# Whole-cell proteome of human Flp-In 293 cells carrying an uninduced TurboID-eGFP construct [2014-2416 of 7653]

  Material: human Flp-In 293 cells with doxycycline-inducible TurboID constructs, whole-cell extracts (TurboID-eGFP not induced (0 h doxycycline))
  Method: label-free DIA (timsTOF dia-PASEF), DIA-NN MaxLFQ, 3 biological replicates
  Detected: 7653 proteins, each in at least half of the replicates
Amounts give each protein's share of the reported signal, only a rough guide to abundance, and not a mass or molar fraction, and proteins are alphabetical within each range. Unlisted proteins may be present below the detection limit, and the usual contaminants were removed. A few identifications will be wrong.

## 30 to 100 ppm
  ACACA
  ADD3
  ADI1
  ADNP
  ADPRS
  AHCYL1
  AHNAK
  AIF1L
  AKAP1
  AKAP8L
  AKT2
  ALDH3A2
  APAF1
  APC
  APLP2
  APOBEC3C
  APOE
  ARF4
  ARHGEF6
  ARL1
  ARL2
  ARMT1
  ARPC1B
  ASCC2
  ATAD1
  ATG4B
  ATXN2
  ATXN7L3B
  AURKB
  BABAM2
  BACC1
  BAG5
  BPNT2
  BUB1
  C15orf40
  C1D
  C1orf122
  CA8
  CAPN1
  CASP3
  CASP8
  CAT
  CBL
  CCDC43
  CCDC97
  CCNA2
  CDC23
  CDC27
  CEP135
  CFAP20
  CHMP4A
  CKAP4
  CLPB
  CMTR1
  COG4
  CPD
  CPPED1
  CPSF1
  CPSF2
  CRK
  CRTC1
  CTSC
  CUX1
  CWC27
  DAP3
  DCAF8
  DCTN4
  DCUN1D5
  DDX19A
  DDX51
  DERA
  DERPC
  DHX40
  DIAPH3
  DIDO1
  DLST
  DMXL1
  DNAJA3
  DNAJC10
  DNM3
  DPF2
  DPP9
  DPY30
  DSG2
  ECD
  ECHDC1
  EHD1
  EHD4
  EIF2D
  EIF3C
  EIF4EBP1
  EMC2
  EMC8
  EMD
  EPB41
  ESF1
  EXOC1
  EXOSC1
  EXOSC2
  FAF2
  FAM98A
  FLII
  FLOT1
  FMR1
  FRG1
  GALNT2
  GATAD2B
  GBA1
  GBF1
  GCLC
  GEMIN6
  GEMIN7
  GFM1
  GID8
  GLB1
  GLRX5
  GLUL
  GLYR1
  GMFB
  GNA11
  GNAI3
  GNG5
  GNL1
  GNL2
  GNPNAT1
  GOLPH3
  GOT2
  GPD1L
  GPHN
  GPX4
  GRB7
  GSK3B
  GSTP1
  GTF3C4
  HAGH
  HDAC6
  HECTD1
  HELLS
  HINT2
  HIRIP3
  HLA-A
  HMBS
  HMGA2
  HMOX2
  HNRNPLL
  HPS6
  IARS2
  IDH2
  IFT27
  IGBP1
  IKBIP
  ILKAP
  ILVBL
  IMMT
  IPO8
  IRF2BP1
  IRF2BP2
  ISY1
  ITGA4
  ITGB1
  ITM2C
  JMJD6
  KATNA1
  KCTD1
  KDM1A
  KDM3B
  KGD4
  KIF1A
  KIF22
  KIF3A
  KIF4A
  KNOP1
  KTI12
  KYAT3
  LBR
  LEO1
  LMO7
  LRWD1
  LSM14A
  LYAR
  LYPLA2
  MACROH2A2
  MAD2L2
  MAN2B1
  MAP2K2
  MAZ
  MCCC2
  MED29
  MEPCE
  MLF2
  MMS19
  MOB4
  MORC2
  MPG
  MPHOSPH10
  MRPL13
  MRPL23
  MRPL41
  MRPL43
  MRPL44
  MRPL45
  MRPL46
  MRPL54
  MRPL58
  MRPS18B
  MRPS21
  MRPS26
  MRPS27
  MRPS31
  MRPS35
  MRPS6
  MRPS9
  MTDH
  MTR
  MVD
  MYO1D
  NAA40
  NAF1
  NAPG
  NDC80
  NDUFA2
  NDUFA3
  NDUFA9
  NDUFAF3
  NDUFB9
  NDUFS5
  NELFA
  NELFB
  NEU1
  NKIRAS2
  NOL10
  NOL7
  NOL9
  NOM1
  NPC2
  NSD3
  NT5C3A
  NUCB1
  NUDCD3
  NVL
  OGFOD1
  OPA1
  ORC4
  OTUD6B
  P3H1
  P4HA1
  PACSIN2
  PALS2
  PARG
  PATL1
  PAXX
  PDCD4
  PDCL3
  PDRG1
  PDXP
  PEX19
  PHF3
  PHKG2
  PKN1
  PLCG1
  PLK1
  PLRG1
  PM20D2
  PMF1
  PNO1
  PNPT1
  POGLUT2
  POLA2
  POLDIP2
  POLR2D
  POLR2F
  POLR2J
  POLR3A
  POP1
  PPP2R5C
  PPP3R1
  PPP4R2
  PPP4R3A
  PRAF2
  PRC1
  PRCP
  PRKAG1
  PRMT3
  PRPSAP1
  PRRC2A
  PSMD10
  PTBP2
  PUM3
  PYGL
  RAB4A
  RAB5A
  RAB8A
  RABGGTA
  RAD21
  RANBP9
  RAP1GDS1
  RBBP5
  RBM12B
  RBM28
  RCOR1
  REXO4
  RGS10
  RIDA
  RIF1
  RIMOC1
  RIOK2
  RNASEH2A
  RNF2
  RNF20
  RPP25L
  RRP9
  RSL24D1
  RTCA
  SAR1B
  SARS2
  SCAF4
  SCAMP1
  SCML2
  SCRN3
  SDF2L1
  SDF4
  SEH1L
  SETDB1
  SH3GLB2
  SHMT1
  SHTN1
  SIN3A
  SKA3
  SKIC2
  SLC4A1AP
  SLFN11
  SLIT2
  SMAP1
  SMARCAD1
  SMARCB1
  SMARCE1
  SNAPIN
  SNRNP27
  SNX12
  SNX27
  SPECC1
  SRA1
  STAM
  STEEP1
  STRBP
  STRN
  STT3A
  STX6
  SUCLA2
  SURF6
  SYF2
  TACO1
  TBC1D4
  TBCC
  THEM6
  THOC6
  THOC7
  TIAL1
  TIMELESS
  TIMM9
  TJP2
  TLE3
  TLE5
  TM9SF2
  TMED4
  TMED5
  TMEM11
  TMSB4X
  TOE1
  TPX2
  TRAPPC4
  TRIAP1
  TRIP12
  TRMT10C
  TRNT1
  TST
  TTI1
  TTK
  TXLNG
  TXNL4A
  UBAP2
  UBE2A
  UBE2Z
  UBQLN2
  UBQLN4
  UBR7
  UCKL1
  UQCRH
  URB2
  URGCP
  USP16
  USP48
  UTP6
  VAPB
  VPS36
  VPS45
  VPS4B
  WASF2
  WDR11
  WDR48
  WDR70
  ZMPSTE24
  ZNF622